Title: Oryza sativa OJ1714_H10.127 – GPI-anchored protein-like

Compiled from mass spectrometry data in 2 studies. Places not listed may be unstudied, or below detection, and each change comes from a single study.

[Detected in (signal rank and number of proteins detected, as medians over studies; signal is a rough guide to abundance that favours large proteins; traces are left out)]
* seed	no. 1800 of 6000 (1 study)
* leaf	no. 2800 of 7700 (2 studies, 2500 to 3100)

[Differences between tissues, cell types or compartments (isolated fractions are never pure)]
* Oryza sativa | seed vs leaf | 1.5x higher (n=3)